== Rattus norvegicus NEWGENE_621351, Collagen, type I, alpha 2 ==

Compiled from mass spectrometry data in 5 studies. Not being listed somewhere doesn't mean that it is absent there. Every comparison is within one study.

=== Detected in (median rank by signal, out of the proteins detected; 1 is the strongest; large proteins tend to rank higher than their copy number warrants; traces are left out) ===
• skin: #2 of 780 (1 study)
• Sertoli cells: #330 of 4400 (1 study)
• brain: #1800 of 3300 (1 study)
• spermatocytes: #3000 of 4300 (1 study)

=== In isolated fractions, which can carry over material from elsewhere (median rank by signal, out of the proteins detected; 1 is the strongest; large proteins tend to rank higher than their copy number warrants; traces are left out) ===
• L6 myoblasts, membranes: #16 of 6200 (1 study)
• spleen, extracellular matrix extract: #43 of 480 (1 study)

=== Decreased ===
• 3 days of differentiation vs undifferentiated myoblasts, in membrane-enriched fraction of rat L6 myoblast cell line differentiated into myotubes: 1.9× (n=3)
• 7-day myotubes vs undifferentiated myoblasts, in membrane-enriched fraction of rat L6 myoblast cell line differentiated into myotubes: 2.9× (n=3)